**Ski6, FI07225p in Drosophila melanogaster**

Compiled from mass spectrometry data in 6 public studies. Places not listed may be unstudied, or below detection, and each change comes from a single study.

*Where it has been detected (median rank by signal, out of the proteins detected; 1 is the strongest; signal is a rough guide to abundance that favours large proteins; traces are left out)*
embryo [no. 1100 of 1600 (1 study)]
S2R+ cells [no. 2100 of 4200 (1 study)]
prepupa [no. 3200 of 6900 (1 study)]
larva [no. 3300 of 5100 (2 studies)]

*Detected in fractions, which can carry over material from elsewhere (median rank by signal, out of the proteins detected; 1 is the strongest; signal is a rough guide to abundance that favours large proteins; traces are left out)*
embryo, nucleus [no. 840 of 3600 (1 study)]

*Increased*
P. entomophila infection (16 h) vs uninfected [dissected guts of adult female Drosophila melanogaster]: 3.1× (n=5)